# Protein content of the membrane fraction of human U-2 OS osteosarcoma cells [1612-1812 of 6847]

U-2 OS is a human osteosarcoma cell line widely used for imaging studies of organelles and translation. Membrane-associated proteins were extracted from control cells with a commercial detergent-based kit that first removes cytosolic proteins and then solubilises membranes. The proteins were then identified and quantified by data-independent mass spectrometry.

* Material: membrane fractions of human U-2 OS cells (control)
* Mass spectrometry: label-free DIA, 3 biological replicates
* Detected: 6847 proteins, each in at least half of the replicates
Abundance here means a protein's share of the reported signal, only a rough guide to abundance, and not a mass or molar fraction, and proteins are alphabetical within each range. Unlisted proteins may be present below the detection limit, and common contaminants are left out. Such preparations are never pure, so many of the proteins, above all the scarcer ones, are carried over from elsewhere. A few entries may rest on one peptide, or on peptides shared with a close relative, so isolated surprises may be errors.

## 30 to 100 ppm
{"Gene": "ABT1", "Accession": "Q9ULW3", "Protein name": "Activator of basal transcription 1"}
{"Gene": "ACADSB", "Accession": "P45954", "Protein name": "Short/branched chain specific acyl-CoA dehydrogenase, mitochondrial"}
{"Gene": "ACSF2", "Accession": "Q96CM8", "Protein name": "Medium-chain acyl-CoA ligase ACSF2, mitochondrial"}
{"Gene": "ACTL6A", "Accession": "O96019", "Protein name": "Actin-like protein 6A"}
{"Gene": "AGPAT1", "Accession": "Q99943", "Protein name": "1-acyl-sn-glycerol-3-phosphate acyltransferase alpha"}
{"Gene": "ALDH6A1", "Accession": "Q02252", "Protein name": "Methylmalonate-semialdehyde/malonate-semialdehyde dehydrogenase [acylating], mitochondrial"}
{"Gene": "ALDH9A1", "Accession": "P49189", "Protein name": "4-trimethylaminobutyraldehyde dehydrogenase"}
{"Gene": "ALG2", "Accession": "Q9H553", "Protein name": "Alpha-1,3/1,6-mannosyltransferase ALG2"}
{"Gene": "ARCN1", "Accession": "P48444", "Protein name": "Coatomer subunit delta"}
{"Gene": "ARID1B", "Accession": "Q8NFD5", "Protein name": "AT-rich interactive domain-containing protein 1B"}
{"Gene": "ARPC1A", "Accession": "Q92747", "Protein name": "Actin-related protein 2/3 complex subunit 1A"}
{"Gene": "ATP2B1", "Accession": "P20020", "Protein name": "Plasma membrane calcium-transporting ATPase 1"}
{"Gene": "ATP6V1G1", "Accession": "O75348", "Protein name": "V-type proton ATPase subunit G 1"}
{"Gene": "ATP6V1H", "Accession": "Q9UI12", "Protein name": "V-type proton ATPase subunit H"}
{"Gene": "AUP1", "Accession": "Q9Y679", "Protein name": "Lipid droplet-regulating VLDL assembly factor AUP1"}
{"Gene": "BMS1", "Accession": "Q14692", "Protein name": "Ribosome biogenesis protein BMS1 homolog"}
{"Gene": "BZW2", "Accession": "Q9Y6E2", "Protein name": "eIF5-mimic protein 1"}
{"Gene": "C6orf89", "Accession": "Q6UWU4", "Protein name": "Bombesin receptor-activated protein C6orf89"}
{"Gene": "CBR1", "Accession": "P16152", "Protein name": "Carbonyl reductase [NADPH] 1"}
{"Gene": "CCDC47", "Accession": "Q96A33", "Protein name": "PAT complex subunit CCDC47"}
{"Gene": "CDC42EP1", "Accession": "Q00587", "Protein name": "Cdc42 effector protein 1"}
{"Gene": "CDC42EP4", "Accession": "Q9H3Q1", "Protein name": "Cdc42 effector protein 4"}
{"Gene": "CHD4", "Accession": "Q14839", "Protein name": "Chromodomain-helicase-DNA-binding protein 4"}
{"Gene": "CIRBP", "Accession": "Q14011", "Protein name": "Cold-inducible RNA-binding protein"}
{"Gene": "CLDN1", "Accession": "O95832", "Protein name": "Claudin-1"}
{"Gene": "CMPK1", "Accession": "P30085", "Protein name": "UMP-CMP kinase"}
{"Gene": "COA3", "Accession": "Q9Y2R0", "Protein name": "Cytochrome c oxidase assembly factor 3 homolog, mitochondrial"}
{"Gene": "COPA", "Accession": "P53621", "Protein name": "Coatomer subunit alpha"}
{"Gene": "COX7C", "Accession": "P15954", "Protein name": "Cytochrome c oxidase subunit 7C, mitochondrial"}
{"Gene": "CPNE3", "Accession": "O75131", "Protein name": "Copine-3"}
{"Gene": "CPSF2", "Accession": "Q9P2I0", "Protein name": "Cleavage and polyadenylation specificity factor subunit 2"}
{"Gene": "CPSF7", "Accession": "Q8N684", "Protein name": "Cleavage and polyadenylation specificity factor subunit 7"}
{"Gene": "CTBP1", "Accession": "Q13363", "Protein name": "C-terminal-binding protein 1"}
{"Gene": "CTSA", "Accession": "P10619", "Protein name": "Lysosomal protective protein"}
{"Gene": "CTSC", "Accession": "P53634", "Protein name": "Dipeptidyl peptidase 1"}
{"Gene": "CUL2", "Accession": "Q13617", "Protein name": "Cullin-2"}
{"Gene": "CYREN", "Accession": "Q9BWK5", "Protein name": "Cell cycle regulator of non-homologous end joining"}
{"Gene": "DEK", "Accession": "P35659", "Protein name": "Protein DEK"}
{"Gene": "DHX29", "Accession": "Q7Z478", "Protein name": "ATP-dependent RNA helicase DHX29"}
{"Gene": "DNAJB1", "Accession": "P25685", "Protein name": "DnaJ homolog subfamily B member 1"}
{"Gene": "DNAJC10", "Accession": "Q8IXB1", "Protein name": "DnaJ homolog subfamily C member 10"}
{"Gene": "DNAJC13", "Accession": "O75165", "Protein name": "DnaJ homolog subfamily C member 13"}
{"Gene": "DNAJC5", "Accession": "Q9H3Z4", "Protein name": "DnaJ homolog subfamily C member 5"}
{"Gene": "DNM2", "Accession": "P50570", "Protein name": "Dynamin-2"}
{"Gene": "DSG2", "Accession": "Q14126", "Protein name": "Desmoglein-2"}
{"Gene": "EEF1E1", "Accession": "O43324", "Protein name": "Eukaryotic translation elongation factor 1 epsilon-1"}
{"Gene": "EFHD2", "Accession": "Q96C19", "Protein name": "EF-hand domain-containing protein D2"}
{"Gene": "EI24", "Accession": "O14681", "Protein name": "Etoposide-induced protein 2.4 homolog"}
{"Gene": "EIF2AK2", "Accession": "P19525", "Protein name": "Interferon-induced, double-stranded RNA-activated protein kinase"}
{"Gene": "ELAC2", "Accession": "Q9BQ52", "Protein name": "Zinc phosphodiesterase ELAC protein 2"}
{"Gene": "ELOVL5", "Accession": "Q9NYP7", "Protein name": "Very long chain fatty acid elongase 5"}
{"Gene": "EMC7", "Accession": "Q9NPA0", "Protein name": "Endoplasmic reticulum membrane protein complex subunit 7"}
{"Gene": "EMC8", "Accession": "O43402", "Protein name": "ER membrane protein complex subunit 8"}
{"Gene": "EMD", "Accession": "P50402", "Protein name": "Emerin"}
{"Gene": "ERG28", "Accession": "Q9UKR5", "Protein name": "Ergosterol biosynthetic protein 28 homolog"}
{"Gene": "EXOC4", "Accession": "Q96A65", "Protein name": "Exocyst complex component 4"}
{"Gene": "EXOC8", "Accession": "Q8IYI6", "Protein name": "Exocyst complex component 8"}
{"Gene": "EXOSC7", "Accession": "Q15024", "Protein name": "Exosome complex component RRP42"}
{"Gene": "FAM114A1", "Accession": "Q8IWE2", "Protein name": "Protein NOXP20"}
{"Gene": "FBN2", "Accession": "P35556", "Protein name": "Fibrillin-2"}
{"Gene": "FKBP4", "Accession": "Q02790", "Protein name": "Peptidyl-prolyl cis-trans isomerase FKBP4"}
{"Gene": "FXN", "Accession": "Q16595", "Protein name": "Frataxin, mitochondrial"}
{"Gene": "FXR1", "Accession": "P51114", "Protein name": "RNA-binding protein FXR1"}
{"Gene": "GALNT7", "Accession": "Q86SF2", "Protein name": "N-acetylgalactosaminyltransferase 7"}
{"Gene": "GLG1", "Accession": "Q92896", "Protein name": "Golgi apparatus protein 1"}
{"Gene": "GLRX3", "Accession": "O76003", "Protein name": "Glutaredoxin-3"}
{"Gene": "GMPPA", "Accession": "Q96IJ6", "Protein name": "Mannose-1-phosphate guanylyltransferase regulatory subunit alpha"}
{"Gene": "GNAI1", "Accession": "P63096", "Protein name": "Guanine nucleotide-binding protein G(i) subunit alpha-1"}
{"Gene": "GOLGA2", "Accession": "Q08379", "Protein name": "Golgin subfamily A member 2"}
{"Gene": "GPX8", "Accession": "Q8TED1", "Protein name": "Probable glutathione peroxidase 8"}
{"Gene": "H1-10", "Accession": "Q92522", "Protein name": "Histone H1.10"}
{"Gene": "H1-6", "Accession": "P22492", "Protein name": "Histone H1t"}
{"Gene": "HEBP2", "Accession": "Q9Y5Z4", "Protein name": "Heme-binding protein 2"}
{"Gene": "HEXB", "Accession": "P07686", "Protein name": "Beta-hexosaminidase subunit beta"}
{"Gene": "IFT25", "Accession": "Q9Y547", "Protein name": "Intraflagellar transport protein 25 homolog"}
{"Gene": "IL18", "Accession": "Q14116", "Protein name": "Interleukin-18"}
{"Gene": "IPO4", "Accession": "Q8TEX9", "Protein name": "Importin-4"}
{"Gene": "ISOC1", "Accession": "Q96CN7", "Protein name": "Isochorismatase domain-containing protein 1"}
{"Gene": "ITGB7", "Accession": "P26010", "Protein name": "Integrin beta-7"}
{"Gene": "IVD", "Accession": "P26440", "Protein name": "Isovaleryl-CoA dehydrogenase, mitochondrial"}
{"Gene": "KDM1A", "Accession": "O60341", "Protein name": "Lysine-specific histone demethylase 1A"}
{"Gene": "KGD4", "Accession": "P82909", "Protein name": "Alpha-ketoglutarate dehydrogenase component 4"}
{"Gene": "KPNA1", "Accession": "P52294", "Protein name": "Importin subunit alpha-5"}
{"Gene": "KRTCAP2", "Accession": "Q8N6L1", "Protein name": "Dolichyl-diphosphooligosaccharide--protein glycosyltransferase subunit KCP2"}
{"Gene": "LAMB2", "Accession": "P55268", "Protein name": "Laminin subunit beta-2"}
{"Gene": "LBR", "Accession": "Q14739", "Protein name": "Delta(14)-sterol reductase LBR"}
{"Gene": "LDAH", "Accession": "Q9H6V9", "Protein name": "Lipid droplet-associated hydrolase"}
{"Gene": "LILRA2", "Accession": "Q8N149", "Protein name": "Leukocyte immunoglobulin-like receptor subfamily A member 2"}
{"Gene": "LIN7C", "Accession": "Q9NUP9", "Protein name": "Protein lin-7 homolog C"}
{"Gene": "LMAN2L", "Accession": "Q9H0V9", "Protein name": "VIP36-like protein"}
{"Gene": "LMNB1", "Accession": "P20700", "Protein name": "Lamin-B1"}
{"Gene": "LRRK1", "Accession": "Q38SD2", "Protein name": "Leucine-rich repeat serine/threonine-protein kinase 1"}
{"Gene": "LSM4", "Accession": "Q9Y4Z0", "Protein name": "U6 snRNA-associated Sm-like protein LSm4"}
{"Gene": "MAGED2", "Accession": "Q9UNF1", "Protein name": "Melanoma-associated antigen D2"}
{"Gene": "MAP4", "Accession": "P27816", "Protein name": "Microtubule-associated protein 4"}
{"Gene": "MBNL1", "Accession": "Q9NR56", "Protein name": "Muscleblind-like protein 1"}
{"Gene": "MGAT2", "Accession": "Q10469", "Protein name": "Alpha-1,6-mannosyl-glycoprotein 2-beta-N-acetylglucosaminyltransferase"}
{"Gene": "MPC2", "Accession": "O95563", "Protein name": "Mitochondrial pyruvate carrier 2"}
{"Gene": "MRE11", "Accession": "P49959", "Protein name": "Double-strand break repair protein MRE11"}
{"Gene": "MRPL20", "Accession": "Q9BYC9", "Protein name": "Large ribosomal subunit protein bL20m"}
{"Gene": "MRPL34", "Accession": "Q9BQ48", "Protein name": "Large ribosomal subunit protein bL34m"}
{"Gene": "MRPL43", "Accession": "Q8N983", "Protein name": "Large ribosomal subunit protein mL43"}
{"Gene": "MRPL48", "Accession": "Q96GC5", "Protein name": "Large ribosomal subunit protein mL48"}
{"Gene": "MRPL52", "Accession": "Q86TS9", "Protein name": "Large ribosomal subunit protein mL52"}
{"Gene": "MRPS18B", "Accession": "Q9Y676", "Protein name": "Small ribosomal subunit protein mS40"}
{"Gene": "MRPS30", "Accession": "Q9NP92", "Protein name": "Large ribosomal subunit protein mL65"}
{"Gene": "MTFR1L", "Accession": "Q9H019", "Protein name": "Mitochondrial fission regulator 1-like"}
{"Gene": "NCS1", "Accession": "P62166", "Protein name": "Neuronal calcium sensor 1"}
{"Gene": "NDUFA8", "Accession": "P51970", "Protein name": "NADH dehydrogenase [ubiquinone] 1 alpha subcomplex subunit 8"}
{"Gene": "NGRN", "Accession": "Q9NPE2", "Protein name": "Neugrin"}
{"Gene": "NMT1", "Accession": "P30419", "Protein name": "Glycylpeptide N-tetradecanoyltransferase 1"}
{"Gene": "NOL10", "Accession": "Q9BSC4", "Protein name": "Nucleolar protein 10"}
{"Gene": "NPC1", "Accession": "O15118", "Protein name": "NPC intracellular cholesterol transporter 1"}
{"Gene": "NTM", "Accession": "Q9P121", "Protein name": "Neurotrimin"}
{"Gene": "OSBPL10", "Accession": "Q9BXB5", "Protein name": "Oxysterol-binding protein-related protein 10"}
{"Gene": "OSBPL9", "Accession": "Q96SU4", "Protein name": "Oxysterol-binding protein-related protein 9"}
{"Gene": "OXA1L", "Accession": "Q15070", "Protein name": "Mitochondrial inner membrane protein OXA1L"}
{"Gene": "OXSM", "Accession": "Q9NWU1", "Protein name": "3-oxoacyl-[acyl-carrier-protein] synthase, mitochondrial"}
{"Gene": "PADI6", "Accession": "Q6TGC4", "Protein name": "Inactive protein-arginine deiminase type-6"}
{"Gene": "PALM2AKAP2", "Accession": "Q9Y2D5", "Protein name": "PALM2-AKAP2 fusion protein"}
{"Gene": "PALS2", "Accession": "Q9NZW5", "Protein name": "Protein PALS2"}
{"Gene": "PDS5A", "Accession": "Q29RF7", "Protein name": "Sister chromatid cohesion protein PDS5 homolog A"}
{"Gene": "PDXK", "Accession": "O00764", "Protein name": "Pyridoxal kinase"}
{"Gene": "PFKFB3", "Accession": "Q16875", "Protein name": "6-phosphofructo-2-kinase/fructose-2,6-bisphosphatase 3"}
{"Gene": "PICALM", "Accession": "Q13492", "Protein name": "Phosphatidylinositol-binding clathrin assembly protein"}
{"Gene": "PIN1", "Accession": "Q13526", "Protein name": "Peptidyl-prolyl cis-trans isomerase NIMA-interacting 1"}
{"Gene": "PKN2", "Accession": "Q16513", "Protein name": "Serine/threonine-protein kinase N2"}
{"Gene": "PPP2CA", "Accession": "P67775", "Protein name": "Serine/threonine-protein phosphatase 2A catalytic subunit alpha isoform"}
{"Gene": "PPP2R2A", "Accession": "P63151", "Protein name": "Serine/threonine-protein phosphatase 2A 55 kDa regulatory subunit B alpha isoform"}
{"Gene": "PSMA1", "Accession": "P25786", "Protein name": "Proteasome subunit alpha type-1"}
{"Gene": "PSMA3", "Accession": "P25788", "Protein name": "Proteasome subunit alpha type-3"}
{"Gene": "PSMA7", "Accession": "O14818", "Protein name": "Proteasome subunit alpha type-7"}
{"Gene": "PSME2", "Accession": "Q9UL46", "Protein name": "Proteasome activator complex subunit 2"}
{"Gene": "PSPC1", "Accession": "Q8WXF1", "Protein name": "Paraspeckle component 1"}
{"Gene": "PTCD1", "Accession": "O75127", "Protein name": "Pentatricopeptide repeat-containing protein 1, mitochondrial"}
{"Gene": "PTGFRN", "Accession": "Q9P2B2", "Protein name": "Prostaglandin F2 receptor negative regulator"}
{"Gene": "PTPMT1", "Accession": "Q8WUK0", "Protein name": "Phosphatidylglycerophosphatase and protein-tyrosine phosphatase 1"}
{"Gene": "PXDN", "Accession": "Q92626", "Protein name": "Peroxidasin homolog"}
{"Gene": "QKI", "Accession": "Q96PU8", "Protein name": "KH domain-containing RNA-binding protein QKI"}
{"Gene": "RAB5B", "Accession": "P61020", "Protein name": "Ras-related protein Rab-5B"}
{"Gene": "RAB9A", "Accession": "P51151", "Protein name": "Ras-related protein Rab-9A"}
{"Gene": "RAE1", "Accession": "P78406", "Protein name": "mRNA export factor RAE1"}
{"Gene": "RBM14", "Accession": "Q96PK6", "Protein name": "RNA-binding protein 14"}
{"Gene": "RBM15", "Accession": "Q96T37", "Protein name": "RNA-binding protein 15"}
{"Gene": "RCE1", "Accession": "Q9Y256", "Protein name": "CAAX prenyl protease 2"}
{"Gene": "REEP5", "Accession": "Q00765", "Protein name": "Receptor expression-enhancing protein 5"}
{"Gene": "RETREG3", "Accession": "Q86VR2", "Protein name": "Reticulophagy regulator 3"}
{"Gene": "RHBDD2", "Accession": "Q6NTF9", "Protein name": "Rhomboid domain-containing protein 2"}
{"Gene": "RIOX1", "Accession": "Q9H6W3", "Protein name": "Ribosomal oxygenase 1"}
{"Gene": "RPA3", "Accession": "P35244", "Protein name": "Replication protein A 14 kDa subunit"}
{"Gene": "RPRD1B", "Accession": "Q9NQG5", "Protein name": "Regulation of nuclear pre-mRNA domain-containing protein 1B"}
{"Gene": "RPS27L", "Accession": "Q71UM5", "Protein name": "Ribosomal protein eS27-like"}
{"Gene": "RRM2", "Accession": "P31350", "Protein name": "Ribonucleoside-diphosphate reductase subunit M2"}
{"Gene": "RRP9", "Accession": "O43818", "Protein name": "U3 small nucleolar RNA-interacting protein 2"}
{"Gene": "SCARA3", "Accession": "Q6AZY7", "Protein name": "Scavenger receptor class A member 3"}
{"Gene": "SCCPDH", "Accession": "Q8NBX0", "Protein name": "Saccharopine dehydrogenase-like oxidoreductase"}
{"Gene": "SCYL2", "Accession": "Q6P3W7", "Protein name": "SCY1-like protein 2"}
{"Gene": "SF3B4", "Accession": "Q15427", "Protein name": "Splicing factor 3B subunit 4"}
{"Gene": "SH3KBP1", "Accession": "Q96B97", "Protein name": "SH3 domain-containing kinase-binding protein 1"}
{"Gene": "SIGMAR1", "Accession": "Q99720", "Protein name": "Sigma non-opioid intracellular receptor 1"}
{"Gene": "SIL1", "Accession": "Q9H173", "Protein name": "Nucleotide exchange factor SIL1"}
{"Gene": "SLC33A1", "Accession": "O00400", "Protein name": "Acetyl-coenzyme A transporter 1"}
{"Gene": "SMCHD1", "Accession": "A6NHR9", "Protein name": "Structural maintenance of chromosomes flexible hinge domain-containing protein 1"}
{"Gene": "SMU1", "Accession": "Q2TAY7", "Protein name": "WD40 repeat-containing protein SMU1"}
{"Gene": "SNRPF", "Accession": "P62306", "Protein name": "Small nuclear ribonucleoprotein F"}
{"Gene": "SORT1", "Accession": "Q99523", "Protein name": "Sortilin"}
{"Gene": "SRP72", "Accession": "O76094", "Protein name": "Signal recognition particle subunit SRP72"}
{"Gene": "STRN3", "Accession": "Q13033", "Protein name": "Striatin-3"}
{"Gene": "SURF1", "Accession": "Q15526", "Protein name": "Surfeit locus protein 1"}
{"Gene": "SYNPO", "Accession": "Q8N3V7", "Protein name": "Synaptopodin"}
{"Gene": "TAGLN", "Accession": "Q01995", "Protein name": "Transgelin"}
{"Gene": "TAP2", "Accession": "Q03519", "Protein name": "Antigen peptide transporter 2"}
{"Gene": "TIMM9", "Accession": "Q9Y5J7", "Protein name": "Mitochondrial import inner membrane translocase subunit Tim9"}
{"Gene": "TMEM123", "Accession": "Q8N131", "Protein name": "Porimin"}
{"Gene": "TMEM127", "Accession": "O75204", "Protein name": "Transmembrane protein 127"}
{"Gene": "TMEM214", "Accession": "Q6NUQ4", "Protein name": "Transmembrane protein 214"}
{"Gene": "TNIP1", "Accession": "Q15025", "Protein name": "TNFAIP3-interacting protein 1"}
{"Gene": "TNPO1", "Accession": "Q92973", "Protein name": "Transportin-1"}
{"Gene": "TOMM20", "Accession": "Q15388", "Protein name": "Mitochondrial import receptor subunit TOM20 homolog"}
{"Gene": "TOMM34", "Accession": "Q15785", "Protein name": "Mitochondrial import receptor subunit TOM34"}
{"Gene": "TPM3", "Accession": "P06753", "Protein name": "Tropomyosin alpha-3 chain"}
{"Gene": "TSR1", "Accession": "Q2NL82", "Protein name": "Pre-rRNA-processing protein TSR1 homolog"}
{"Gene": "TUBB4B", "Accession": "P68371", "Protein name": "Tubulin beta-4B chain"}
{"Gene": "TXNRD1", "Accession": "Q16881", "Protein name": "Thioredoxin reductase 1, cytoplasmic"}
{"Gene": "UBXN7", "Accession": "O94888", "Protein name": "UBX domain-containing protein 7"}
{"Gene": "UFM1", "Accession": "P61960", "Protein name": "Ubiquitin-fold modifier 1"}
{"Gene": "UMPS", "Accession": "P11172", "Protein name": "Uridine 5'-monophosphate synthase"}
{"Gene": "UQCC3", "Accession": "Q6UW78", "Protein name": "Ubiquinol-cytochrome-c reductase complex assembly factor 3"}
{"Gene": "URB1", "Accession": "O60287", "Protein name": "Nucleolar pre-ribosomal-associated protein 1"}
{"Gene": "USE1", "Accession": "Q9NZ43", "Protein name": "Vesicle transport protein USE1"}
{"Gene": "UTP15", "Accession": "Q8TED0", "Protein name": "U3 small nucleolar RNA-associated protein 15 homolog"}
{"Gene": "UXT", "Accession": "Q9UBK9", "Protein name": "Protein UXT"}
{"Gene": "VARS1", "Accession": "P26640", "Protein name": "Valine--tRNA ligase"}
{"Gene": "WDFY1", "Accession": "Q8IWB7", "Protein name": "WD repeat and FYVE domain-containing protein 1"}
{"Gene": "WDR1", "Accession": "O75083", "Protein name": "WD repeat-containing protein 1"}
{"Gene": "WDR18", "Accession": "Q9BV38", "Protein name": "WD repeat-containing protein 18"}
{"Gene": "WDR75", "Accession": "Q8IWA0", "Protein name": "WD repeat-containing protein 75"}
{"Gene": "YIPF4", "Accession": "Q9BSR8", "Protein name": "Protein YIPF4"}
{"Gene": "ZC3H11A", "Accession": "O75152", "Protein name": "Zinc finger CCCH domain-containing protein 11A"}
{"Gene": "ZNF207", "Accession": "O43670", "Protein name": "BUB3-interacting and GLEBS motif-containing protein ZNF207"}
{"Gene": "ZNF324", "Accession": "O75467", "Protein name": "Zinc finger protein 324A"}